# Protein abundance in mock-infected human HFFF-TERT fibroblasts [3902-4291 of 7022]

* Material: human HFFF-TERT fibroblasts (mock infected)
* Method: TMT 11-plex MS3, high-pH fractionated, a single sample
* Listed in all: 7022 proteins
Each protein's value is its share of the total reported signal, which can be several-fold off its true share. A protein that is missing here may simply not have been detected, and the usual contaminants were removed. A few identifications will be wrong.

3902. ARHGEF11, Rho guanine nucleotide exchange factor 11; 50 ppm
3903. KAT7, Histone acetyltransferase KAT7; 50 ppm
3904. ARB2A, Cotranscriptional regulator ARB2A; 50 ppm
3905. LSM7, U6 snRNA-associated Sm-like protein LSm7; 50 ppm
3906. PAXBP1, PAX3- and PAX7-binding protein 1; 50 ppm
3907. METTL16, RNA N(6)-adenosine-methyltransferase METTL16; 50 ppm
3908. TCAF1, TRPM8 channel-associated factor 1; 50 ppm
3909. CAMKK2, Calcium/calmodulin-dependent protein kinase kinase 2; 50 ppm
3910. PLA2G4A, Cytosolic phospholipase A2; 50 ppm
3911. EDEM3, ER degradation-enhancing alpha-mannosidase-like protein 3; 50 ppm
3912. EPM2AIP1, EPM2A-interacting protein 1; 50 ppm
3913. CRYZL1, Quinone oxidoreductase-like protein 1; 50 ppm
3914. POLR1B, DNA-directed RNA polymerase I subunit RPA2; 50 ppm
3915. FUCA1, Tissue alpha-L-fucosidase; 50 ppm
3916. RB1CC1, RB1-inducible coiled-coil protein 1; 50 ppm
3917. CCDC43, Coiled-coil domain-containing protein 43; 50 ppm
3918. WASF1, Actin-binding protein WASF1; 50 ppm
3919. TAPBP, Tapasin; 50 ppm
3920. FAHD2B, Oxaloacetate tautomerase FAHD2B, mitochondrial; 50 ppm
3921. FASTKD2, FAST kinase domain-containing protein 2, mitochondrial; 50 ppm
3922. MRPL48, Large ribosomal subunit protein mL48; 50 ppm
3923. CHML, Rab proteins geranylgeranyltransferase component A 2; 50 ppm
3924. S100A16, Protein S100-A16; 50 ppm
3925. SUPV3L1, ATP-dependent RNA helicase SUPV3L1, mitochondrial; 50 ppm
3926. IRAK4, Interleukin-1 receptor-associated kinase 4; 50 ppm
3927. TPD52L1, Tumor protein D53; 50 ppm
3928. NCK2, Cytoplasmic protein NCK2; 50 ppm
3929. RASSF8, Ras association domain-containing protein 8; 50 ppm
3930. RLIG1, RNA ligase 1; 50 ppm
3931. SMURF2, E3 ubiquitin-protein ligase SMURF2; 50 ppm
3932. CCDC12, Coiled-coil domain-containing protein 12; 50 ppm
3933. RRP8, Ribosomal RNA-processing protein 8; 50 ppm
3934. TEAD1, Transcriptional enhancer factor TEF-1; 50 ppm
3935. QRICH1, Transcriptional regulator QRICH1; 50 ppm
3936. MTRES1, Mitochondrial transcription rescue factor 1; 50 ppm
3937. MAPKAPK2, MAP kinase-activated protein kinase 2; 50 ppm
3938. ORC2, Origin recognition complex subunit 2; 50 ppm
3939. CCNYL1, Cyclin-Y-like protein 1; 50 ppm
3940. PPP2R5E, Serine/threonine-protein phosphatase 2A 56 kDa regulatory subunit epsilon isoform; 50 ppm
3941. UVRAG, UV radiation resistance-associated gene protein; 50 ppm
3942. UNK, RING finger protein unkempt homolog; 50 ppm
3943. SPTY2D1, Protein SPT2 homolog; 49 ppm
3944. AKAP11, A-kinase anchor protein 11; 49 ppm
3945. EML2, Echinoderm microtubule-associated protein-like 2; 49 ppm
3946. ARK2N, Protein ARK2N; 49 ppm
3947. GNAI3, Guanine nucleotide-binding protein G(i) subunit alpha-3; 49 ppm
3948. MCRIP1, Mapk-regulated corepressor-interacting protein 1; 49 ppm
3949. CASKIN2, Caskin-2; 49 ppm
3950. KIF2C, Kinesin-like protein KIF2C; 49 ppm
3951. SIRPA, Tyrosine-protein phosphatase non-receptor type substrate 1; 49 ppm
3952. BLZF1, Golgin-45; 49 ppm
3953. ESS2, Splicing factor ESS-2 homolog; 49 ppm
3954. MALT1, Mucosa-associated lymphoid tissue lymphoma translocation protein 1; 49 ppm
3955. RABGAP1L, Rab GTPase-activating protein 1-like; 49 ppm
3956. LMAN2L, VIP36-like protein; 49 ppm
3957. PRKAB1, 5'-AMP-activated protein kinase subunit beta-1; 49 ppm
3958. GATAD2B, Transcriptional repressor p66-beta; 49 ppm
3959. STAMBPL1, AMSH-like protease; 49 ppm
3960. HIBCH, 3-hydroxyisobutyryl-CoA hydrolase, mitochondrial; 49 ppm
3961. LSM14B, Protein LSM14 homolog B; 49 ppm
3962. TPST2, Protein-tyrosine sulfotransferase 2; 49 ppm
3963. ZEB2, Zinc finger E-box-binding homeobox 2; 49 ppm
3964. DCTN6, Dynactin subunit 6; 49 ppm
3965. CSNK1E, Casein kinase I isoform epsilon; 49 ppm
3966. SH3RF1, E3 ubiquitin-protein ligase SH3RF1; 49 ppm
3967. COPZ1, Coatomer subunit zeta-1; 49 ppm
3968. NFIX, Nuclear factor 1 X-type; 49 ppm
3969. HK3, Hexokinase-3; 49 ppm
3970. DCUN1D5, DCN1-like protein 5; 49 ppm
3971. OTUD4, OTU domain-containing protein 4; 49 ppm
3972. DHCR7, 7-dehydrocholesterol reductase; 49 ppm
3973. TNIP1, TNFAIP3-interacting protein 1; 49 ppm
3974. RAB31, Ras-related protein Rab-31; 49 ppm
3975. PIEZO1, Piezo-type mechanosensitive ion channel component 1; 49 ppm
3976. RIOK2, Serine/threonine-protein kinase RIO2; 49 ppm
3977. ALG5, Dolichyl-phosphate beta-glucosyltransferase; 49 ppm
3978. NDRG3, Protein NDRG3; 49 ppm
3979. ERBB2, Receptor tyrosine-protein kinase erbB-2; 49 ppm
3980. STX8, Syntaxin-8; 49 ppm
3981. PRPF39, Pre-mRNA-processing factor 39; 48 ppm
3982. CROT, Peroxisomal carnitine O-octanoyltransferase; 48 ppm
3983. SYF2, Pre-mRNA-splicing factor SYF2; 48 ppm
3984. POGLUT2, Protein O-glucosyltransferase 2; 48 ppm
3985. WDR55, WD repeat-containing protein 55; 48 ppm
3986. NUDT9, ADP-ribose pyrophosphatase, mitochondrial; 48 ppm
3987. CD276, CD276 antigen; 48 ppm
3988. VTI1A, Vesicle transport through interaction with t-SNAREs homolog 1A; 48 ppm
3989. NFS1, Cysteine desulfurase; 48 ppm
3990. LSM1, U6 snRNA-associated Sm-like protein LSm1; 48 ppm
3991. ASH2L, Set1/Ash2 histone methyltransferase complex subunit ASH2; 48 ppm
3992. TMED4, Transmembrane emp24 domain-containing protein 4; 48 ppm
3993. AGPAT2, 1-acyl-sn-glycerol-3-phosphate acyltransferase beta; 48 ppm
3994. MANBAL, Protein MANBAL; 48 ppm
3995. CHMP7, Charged multivesicular body protein 7; 48 ppm
3996. UBR3, E3 ubiquitin-protein ligase UBR3; 48 ppm
3997. TBC1D13, TBC1 domain family member 13; 48 ppm
3998. WIPF2, WAS/WASL-interacting protein family member 2; 48 ppm
3999. HIF1AN, Hypoxia-inducible factor 1-alpha inhibitor; 48 ppm
4000. C11orf54, Ester hydrolase C11orf54; 48 ppm
4001. MRTFB, Myocardin-related transcription factor B; 48 ppm
4002. MRPL41, Large ribosomal subunit protein mL41; 48 ppm
4003. GNB1L, Guanine nucleotide-binding protein subunit beta-like protein 1; 48 ppm
4004. FGD1, FYVE, RhoGEF and PH domain-containing protein 1; 48 ppm
4005. GALNT10, Polypeptide N-acetylgalactosaminyltransferase 10; 48 ppm
4006. SMAP1, Stromal membrane-associated protein 1; 48 ppm
4007. RPP40, Ribonuclease P protein subunit p40; 48 ppm
4008. RPS19BP1, Active regulator of SIRT1; 48 ppm
4009. DCBLD1, Discoidin, CUB and LCCL domain-containing protein 1; 48 ppm
4010. SP140L, Nuclear body protein SP140-like protein; 48 ppm
4011. HACD2, Very-long-chain (3R)-3-hydroxyacyl-CoA dehydratase 2; 48 ppm
4012. PAG1, Phosphoprotein associated with glycosphingolipid-enriched microdomains 1; 48 ppm
4013. STEAP3, Metalloreductase STEAP3; 48 ppm
4014. GAS1, Growth arrest-specific protein 1; 48 ppm
4015. CNOT10, CCR4-NOT transcription complex subunit 10; 48 ppm
4016. NAB2, NGFI-A-binding protein 2; 48 ppm
4017. PTP4A1, Protein tyrosine phosphatase type IVA 1; 48 ppm
4018. POLD1, DNA polymerase delta catalytic subunit; 48 ppm
4019. DCP1A, mRNA-decapping enzyme 1A; 48 ppm
4020. AP3M1, AP-3 complex subunit mu-1; 48 ppm
4021. RELB, Transcription factor RelB; 48 ppm
4022. PCLAF, PCNA-associated factor; 48 ppm
4023. SIK3, Serine/threonine-protein kinase SIK3; 48 ppm
4024. ENOPH1, Enolase-phosphatase E1; 48 ppm
4025. CTSL, Procathepsin L; 48 ppm
4026. ALAD, Delta-aminolevulinic acid dehydratase; 48 ppm
4027. MRPS30, Large ribosomal subunit protein mL65; 48 ppm
4028. ORC4, Origin recognition complex subunit 4; 47 ppm
4029. RAB24, Ras-related protein Rab-24; 47 ppm
4030. PLEKHF2, Pleckstrin homology domain-containing family F member 2; 47 ppm
4031. PLAUR, Urokinase plasminogen activator surface receptor; 47 ppm
4032. VPS25, Vacuolar protein-sorting-associated protein 25; 47 ppm
4033. NIF3L1, NIF3-like protein 1; 47 ppm
4034. DYNLRB1, Dynein light chain roadblock-type 1; 47 ppm
4035. GATD1, Glutamine amidotransferase-like class 1 domain-containing protein 1; 47 ppm
4036. MSRA, Mitochondrial peptide methionine sulfoxide reductase; 47 ppm
4037. TIA1, Cytotoxic granule associated RNA binding protein TIA1; 47 ppm
4038. ARHGEF6, Rho guanine nucleotide exchange factor 6; 47 ppm
4039. TUT4, Terminal uridylyltransferase 4; 47 ppm
4040. EMC3, ER membrane protein complex subunit 3; 47 ppm
4041. SNF8, Vacuolar-sorting protein SNF8; 47 ppm
4042. PSMF1, Proteasome inhibitor PI31 subunit; 47 ppm
4043. PMVK, Phosphomevalonate kinase; 47 ppm
4044. BSDC1, BSD domain-containing protein 1; 47 ppm
4045. NCOA2, Nuclear receptor coactivator 2; 47 ppm
4046. PTPRM, Receptor-type tyrosine-protein phosphatase mu; 47 ppm
4047. HYCC1, Hyccin; 47 ppm
4048. CALCOCO2, Calcium-binding and coiled-coil domain-containing protein 2; 47 ppm
4049. RMND1, Required for meiotic nuclear division protein 1 homolog; 47 ppm
4050. SIRT1, NAD-dependent protein deacetylase sirtuin-1; 47 ppm
4051. RPF1, Ribosome production factor 1; 47 ppm
4052. PRKCE, Protein kinase C epsilon type; 47 ppm
4053. SGSH, N-sulphoglucosamine sulphohydrolase; 47 ppm
4054. CAVIN2, Caveolae-associated protein 2; 47 ppm
4055. PTEN, Phosphatidylinositol 3,4,5-trisphosphate 3-phosphatase and dual-specificity protein phosphatase PTEN; 47 ppm
4056. MAPK9, Mitogen-activated protein kinase 9; 47 ppm
4057. LRWD1, Leucine-rich repeat and WD repeat-containing protein 1; 47 ppm
4058. RRM2, Ribonucleoside-diphosphate reductase subunit M2; 47 ppm
4059. MRPL13, Large ribosomal subunit protein uL13m; 47 ppm
4060. ZHX2, Zinc fingers and homeoboxes protein 2; 47 ppm
4061. TRAPPC12, Trafficking protein particle complex subunit 12; 47 ppm
4062. ABHD16A, Phosphatidylserine lipase ABHD16A; 47 ppm
4063. PDP1, [Pyruvate dehydrogenase [acetyl-transferring]]-phosphatase 1, mitochondrial; 47 ppm
4064. SGPP1, Sphingosine-1-phosphate phosphatase 1; 47 ppm
4065. NOL7, U3 small nucleolar RNA-associated protein NOL7; 47 ppm
4066. CDK6, Cyclin-dependent kinase 6; 47 ppm
4067. PCIF1, mRNA (2'-O-methyladenosine-N(6)-)-methyltransferase; 46 ppm
4068. DCUN1D3, DCN1-like protein 3; 46 ppm
4069. C5orf24, UPF0461 protein C5orf24; 46 ppm
4070. MAGI1, Membrane-associated guanylate kinase, WW and PDZ domain-containing protein 1; 46 ppm
4071. STXBP4, Syntaxin-binding protein 4; 46 ppm
4072. YEATS4, YEATS domain-containing protein 4; 46 ppm
4073. MRPL24, Large ribosomal subunit protein uL24m; 46 ppm
4074. EYA3, Protein phosphatase EYA3; 46 ppm
4075. POMK, Protein O-mannose kinase; 46 ppm
4076. WDR74, WD repeat-containing protein 74; 46 ppm
4077. POLR3D, DNA-directed RNA polymerase III subunit RPC4; 46 ppm
4078. MAN2B2, Epididymis-specific alpha-mannosidase; 46 ppm
4079. BACC1, BPTF-associated chromatin complex component 1; 46 ppm
4080. ABCD1, ATP-binding cassette sub-family D member 1; 46 ppm
4081. UBP1, Upstream-binding protein 1; 46 ppm
4082. SPG21, Maspardin; 46 ppm
4083. MED22, Mediator of RNA polymerase II transcription subunit 22; 46 ppm
4084. CEP290, Centrosomal protein of 290 kDa; 46 ppm
4085. CEBPB, CCAAT/enhancer-binding protein beta; 46 ppm
4086. SLC2A1, Solute carrier family 2, facilitated glucose transporter member 1; 46 ppm
4087. SENP3, Sentrin-specific protease 3; 46 ppm
4088. RPL7L1, Ribosomal protein uL30-like; 46 ppm
4089. MVK, Mevalonate kinase; 46 ppm
4090. TRAPPC2, Trafficking protein particle complex subunit 2; 46 ppm
4091. NR2F2, COUP transcription factor 2; 46 ppm
4092. PTRHD1, Putative peptidyl-tRNA hydrolase PTRHD1; 46 ppm
4093. SLFN11, Schlafen family member 11; 46 ppm
4094. CDK5RAP2, CDK5 regulatory subunit-associated protein 2; 46 ppm
4095. MXRA8, Matrix remodeling-associated protein 8; 46 ppm
4096. ANKZF1, tRNA endonuclease ANKZF1; 46 ppm
4097. GOLM2, Protein GOLM2; 46 ppm
4098. NCAPD3, Condensin-2 complex subunit D3; 46 ppm
4099. GGCX, Vitamin K-dependent gamma-carboxylase; 46 ppm
4100. MAPK7, Mitogen-activated protein kinase 7; 46 ppm
4101. CNPY4, Protein canopy homolog 4; 46 ppm
4102. UBXN7, UBX domain-containing protein 7; 46 ppm
4103. KIFC1, Kinesin-like protein KIFC1; 46 ppm
4104. JMY, Junction-mediating and -regulatory protein; 46 ppm
4105. WDR6, tRNA (34-2'-O)-methyltransferase regulator WDR6; 46 ppm
4106. ANKRD50, Ankyrin repeat domain-containing protein 50; 46 ppm
4107. LSM6, U6 snRNA-associated Sm-like protein LSm6; 46 ppm
4108. KCTD10, BTB/POZ domain-containing adapter for CUL3-mediated RhoA degradation protein 3; 46 ppm
4109. UBL5, Ubiquitin-like protein 5; 46 ppm
4110. C1orf52, UPF0690 protein C1orf52; 46 ppm
4111. INPP5K, Inositol polyphosphate 5-phosphatase K; 45 ppm
4112. UNC5B, Netrin receptor UNC5B; 45 ppm
4113. BRD3, Bromodomain-containing protein 3; 45 ppm
4114. NDE1, Nuclear distribution protein nudE homolog 1; 45 ppm
4115. TPRKB, EKC/KEOPS complex subunit TPRKB; 45 ppm
4116. SLC27A1, Long-chain fatty acid transport protein 1; 45 ppm
4117. MTSS2, Protein MTSS 2; 45 ppm
4118. GTF3C3, General transcription factor 3C polypeptide 3; 45 ppm
4119. DHRS1, Dehydrogenase/reductase SDR family member 1; 45 ppm
4120. SECISBP2L, Selenocysteine insertion sequence-binding protein 2-like; 45 ppm
4121. JUNB, Transcription factor JunB; 45 ppm
4122. NDUFS6, NADH dehydrogenase [ubiquinone] iron-sulfur protein 6, mitochondrial; 45 ppm
4123. RASA4B, Ras GTPase-activating protein 4B; 45 ppm
4124. GLIPR2, Golgi-associated plant pathogenesis-related protein 1; 45 ppm
4125. CTSV, Cathepsin L2; 45 ppm
4126. ITGB1BP2, Integrin beta-1-binding protein 2; 45 ppm
4127. RAD23A, UV excision repair protein RAD23 homolog A; 45 ppm
4128. TIMM9, Mitochondrial import inner membrane translocase subunit Tim9; 45 ppm
4129. DMD, Dystrophin; 45 ppm
4130. KIAA1191, Putative monooxygenase p33MONOX; 45 ppm
4131. NELFB, Negative elongation factor B; 45 ppm
4132. MRPL27, Large ribosomal subunit protein bL27m; 45 ppm
4133. HINT2, Adenosine 5'-monophosphoramidase HINT2; 45 ppm
4134. TXNDC9, Thioredoxin domain-containing protein 9; 45 ppm
4135. MTA3, Metastasis-associated protein MTA3; 45 ppm
4136. LMF2, Lipase maturation factor 2; 45 ppm
4137. CDK17, Cyclin-dependent kinase 17; 45 ppm
4138. NAA30, N-alpha-acetyltransferase 30; 45 ppm
4139. SDSL, Serine dehydratase-like; 45 ppm
4140. MTX1, Metaxin-1; 45 ppm
4141. PLAU, Urokinase-type plasminogen activator; 45 ppm
4142. PRAG1, Inactive tyrosine-protein kinase PRAG1; 45 ppm
4143. PLXNA3, Plexin-A3; 45 ppm
4144. CHCHD1, Small ribosomal subunit protein mS37; 45 ppm
4145. MED29, Mediator of RNA polymerase II transcription subunit 29; 45 ppm
4146. TFIP11, Tuftelin-interacting protein 11; 45 ppm
4147. SLC20A2, Sodium-dependent phosphate transporter 2; 45 ppm
4148. TMEM119, Transmembrane protein 119; 44 ppm
4149. ABCB6, ATP-binding cassette sub-family B member 6; 44 ppm
4150. NTM, Neurotrimin; 44 ppm
4151. NDUFS7, NADH dehydrogenase [ubiquinone] iron-sulfur protein 7, mitochondrial; 44 ppm
4152. JMJD1C, Probable JmjC domain-containing histone demethylation protein 2C; 44 ppm
4153. MRPL1, Large ribosomal subunit protein uL1m; 44 ppm
4154. WIPI1, WD repeat domain phosphoinositide-interacting protein 1; 44 ppm
4155. RRP15, RRP15-like protein; 44 ppm
4156. UHRF2, E3 ubiquitin-protein ligase UHRF2; 44 ppm
4157. NOC4L, Nucleolar complex protein 4 homolog; 44 ppm
4158. ARHGEF10L, Rho guanine nucleotide exchange factor 10-like protein; 44 ppm
4159. PDLIM2, PDZ and LIM domain protein 2; 44 ppm
4160. MACROH2A2, Core histone macro-H2A.2; 44 ppm
4161. MTIF2, Translation initiation factor IF-2, mitochondrial; 44 ppm
4162. BID, BH3-interacting domain death agonist; 44 ppm
4163. CYTH3, Cytohesin-3; 44 ppm
4164. RPA2, Replication protein A 32 kDa subunit; 44 ppm
4165. RNASET2, Ribonuclease T2; 44 ppm
4166. MAK16, Protein MAK16 homolog; 44 ppm
4167. NDC1, Nucleoporin NDC1; 44 ppm
4168. SORT1, Sortilin; 44 ppm
4169. RBM34, RNA-binding protein 34; 44 ppm
4170. AMFR, E3 ubiquitin-protein ligase AMFR; 44 ppm
4171. SUOX, Sulfite oxidase, mitochondrial; 44 ppm
4172. MPHOSPH10, U3 small nucleolar ribonucleoprotein protein MPP10; 44 ppm
4173. AFG2B, ATPase family gene 2 protein homolog B; 44 ppm
4174. BOLA2, BolA-like protein 2; 44 ppm
4175. PAFAH1B3, Platelet-activating factor acetylhydrolase IB subunit alpha1; 44 ppm
4176. ZNF687, Zinc finger protein 687; 44 ppm
4177. KRAS, GTPase KRas; 44 ppm
4178. UBL4A, Ubiquitin-like protein 4A; 44 ppm
4179. APLP2, Amyloid beta precursor like protein 2; 44 ppm
4180. NTMT1, N-terminal Xaa-Pro-Lys N-methyltransferase 1; 44 ppm
4181. MRPS34, Small ribosomal subunit protein mS34; 44 ppm
4182. BECN1, Beclin-1; 44 ppm
4183. DNAH6, Dynein axonemal heavy chain 6; 44 ppm
4184. UBE2J1, Ubiquitin-conjugating enzyme E2 J1; 44 ppm
4185. ZFPL1, Zinc finger protein-like 1; 44 ppm
4186. SPRYD7, SPRY domain-containing protein 7; 44 ppm
4187. FADS3, Fatty acid desaturase 3; 44 ppm
4188. GRK2, Beta-adrenergic receptor kinase 1; 44 ppm
4189. TP53, Cellular tumor antigen p53; 44 ppm
4190. BRD7, Bromodomain-containing protein 7; 44 ppm
4191. MMP2, 72 kDa type IV collagenase; 44 ppm
4192. SMARCD3, SWI/SNF-related matrix-associated actin-dependent regulator of chromatin subfamily D member 3; 44 ppm
4193. NGLY1, Peptide-N(4)-(N-acetyl-beta-glucosaminyl)asparagine amidase; 44 ppm
4194. CIZ1, Cip1-interacting zinc finger protein; 44 ppm
4195. NOP9, Nucleolar protein 9; 43 ppm
4196. SHMT1, Serine hydroxymethyltransferase, cytosolic; 43 ppm
4197. RPUSD2, Pseudouridylate synthase RPUSD2; 43 ppm
4198. TSC22D2, TSC22 domain family protein 2; 43 ppm
4199. NME7, Nucleoside diphosphate kinase homolog 7; 43 ppm
4200. MRPS25, Small ribosomal subunit protein mS25; 43 ppm
4201. XPC, DNA repair protein complementing XP-C cells; 43 ppm
4202. TBC1D24, TBC1 domain family member 24; 43 ppm
4203. RNF114, E3 ubiquitin-protein ligase RNF114; 43 ppm
4204. MPST, 3-mercaptopyruvate sulfurtransferase; 43 ppm
4205. DNAJC17, DnaJ homolog subfamily C member 17; 43 ppm
4206. TOMM6, Mitochondrial import receptor subunit TOM6 homolog; 43 ppm
4207. ZBTB21, Zinc finger and BTB domain-containing protein 21; 43 ppm
4208. PTDSS2, Phosphatidylserine synthase 2; 43 ppm
4209. MCCC2, Methylcrotonoyl-CoA carboxylase beta chain, mitochondrial; 43 ppm
4210. RUNX1, Runt-related transcription factor 1; 43 ppm
4211. MED15, Mediator of RNA polymerase II transcription subunit 15; 43 ppm
4212. B4GALT4, Beta-1,4-galactosyltransferase 4; 43 ppm
4213. CAMK2B, Calcium/calmodulin-dependent protein kinase type II subunit beta; 43 ppm
4214. CD58, Lymphocyte function-associated antigen 3; 43 ppm
4215. BPHL, Serine hydrolase BPHL; 43 ppm
4216. NDUFS4, NADH dehydrogenase [ubiquinone] iron-sulfur protein 4, mitochondrial; 43 ppm
4217. MPG, DNA-3-methyladenine glycosylase; 43 ppm
4218. MTCH1, Mitochondrial carrier homolog 1; 43 ppm
4219. FUT11, GDP-fucose protein O-fucosyltransferase 4; 43 ppm
4220. RFX5, DNA-binding protein RFX5; 43 ppm
4221. XPR1, Solute carrier family 53 member 1; 43 ppm
4222. KIAA1143, Uncharacterized protein KIAA1143; 43 ppm
4223. GPS2, G protein pathway suppressor 2; 43 ppm
4224. TRIM26, Tripartite motif-containing protein 26; 43 ppm
4225. CDCA8, Borealin; 43 ppm
4226. E2F4, Transcription factor E2F4; 43 ppm
4227. ATP13A3, Polyamine-transporting ATPase 13A3; 43 ppm
4228. COL4A2, Collagen alpha-2(IV) chain; 43 ppm
4229. RAPGEF1, Rap guanine nucleotide exchange factor 1; 43 ppm
4230. PPIG, Peptidyl-prolyl cis-trans isomerase G; 43 ppm
4231. RAF1, RAF proto-oncogene serine/threonine-protein kinase; 43 ppm
4232. DPYSL4, Dihydropyrimidinase-related protein 4; 43 ppm
4233. MPHOSPH6, M-phase phosphoprotein 6; 43 ppm
4234. PRMT3, Protein arginine N-methyltransferase 3; 43 ppm
4235. CHAF1B, Chromatin assembly factor 1 subunit B; 43 ppm
4236. GEMIN2, Gem-associated protein 2; 43 ppm
4237. PTPRF, Receptor-type tyrosine-protein phosphatase F; 43 ppm
4238. NUBPL, Iron-sulfur cluster transfer protein NUBPL; 43 ppm
4239. METTL26, Methyltransferase-like 26; 43 ppm
4240. STK25, Serine/threonine-protein kinase 25; 43 ppm
4241. LPIN1, Phosphatidate phosphatase LPIN1; 43 ppm
4242. PAIP2, Polyadenylate-binding protein-interacting protein 2; 43 ppm
4243. IRS1, Insulin receptor substrate 1; 43 ppm
4244. ZFHX3, Zinc finger homeobox protein 3; 43 ppm
4245. MLKL, Mixed lineage kinase domain-like protein; 43 ppm
4246. BIN3, Bridging integrator 3; 43 ppm
4247. MYO15A, Unconventional myosin-XV; 43 ppm
4248. ZNF800, Zinc finger protein 800; 43 ppm
4249. TRMT13, tRNA:m(4)X modification enzyme TRM13 homolog; 42 ppm
4250. ACADS, Short-chain specific acyl-CoA dehydrogenase, mitochondrial; 42 ppm
4251. SAMD9L, Sterile alpha motif domain-containing protein 9-like; 42 ppm
4252. CDK5, Cyclin-dependent kinase 5; 42 ppm
4253. SIL1, Nucleotide exchange factor SIL1; 42 ppm
4254. RANBP6, Ran-binding protein 6; 42 ppm
4255. CDC26, Anaphase-promoting complex subunit CDC26; 42 ppm
4256. SRPK1, SRSF protein kinase 1; 42 ppm
4257. UBE2L6, Ubiquitin/ISG15-conjugating enzyme E2 L6; 42 ppm
4258. MIER1, Mesoderm induction early response protein 1; 42 ppm
4259. TIMM21, Mitochondrial import inner membrane translocase subunit Tim21; 42 ppm
4260. NVL, Nuclear valosin-containing protein-like; 42 ppm
4261. HS2ST1, Heparan sulfate 2-O-sulfotransferase 1; 42 ppm
4262. PEX5, Peroxisomal targeting signal 1 receptor; 42 ppm
4263. SIN3B, Paired amphipathic helix protein Sin3b; 42 ppm
4264. MTIF3, Translation initiation factor IF-3, mitochondrial; 42 ppm
4265. KDM5C, Lysine-specific demethylase 5C; 42 ppm
4266. SHTN1, Shootin-1; 42 ppm
4267. POLR1C, DNA-directed RNA polymerases I and III subunit RPAC1; 42 ppm
4268. HIRA, Protein HIRA; 42 ppm
4269. CCDC167, Coiled-coil domain-containing protein 167; 42 ppm
4270. GLE1, mRNA export factor GLE1; 42 ppm
4271. SBNO1, Protein strawberry notch homolog 1; 42 ppm
4272. NID1, Nidogen-1; 42 ppm
4273. KATNB1, Katanin p80 WD40 repeat-containing subunit B1; 42 ppm
4274. IDH3G, Isocitrate dehydrogenase [NAD] subunit gamma, mitochondrial; 42 ppm
4275. SMYD5, Protein-lysine N-trimethyltransferase SMYD5; 42 ppm
4276. ABL1, Tyrosine-protein kinase ABL1; 42 ppm
4277. ATRN, Attractin; 42 ppm
4278. CUSTOS, Protein CUSTOS; 42 ppm
4279. SSR3, Translocon-associated protein subunit gamma; 42 ppm
4280. NUP42, Nucleoporin NUP42; 42 ppm
4281. MAT2B, Methionine adenosyltransferase 2 subunit beta; 42 ppm
4282. UQCRH, Cytochrome b-c1 complex subunit 6, mitochondrial; 42 ppm
4283. DHX37, Probable ATP-dependent RNA helicase DHX37; 42 ppm
4284. DGUOK, Deoxyguanosine kinase, mitochondrial; 42 ppm
4285. GLRX, Glutaredoxin-1; 42 ppm
4286. GORAB, RAB6-interacting golgin; 42 ppm
4287. DNAJA3, DnaJ homolog subfamily A member 3, mitochondrial; 42 ppm
4288. SENP6, Sentrin-specific protease 6; 42 ppm
4289. FIG4, Polyphosphoinositide phosphatase; 42 ppm
4290. TOR4A, Torsin-4A; 42 ppm
4291. DIP2A, Disco-interacting protein 2 homolog A; 42 ppm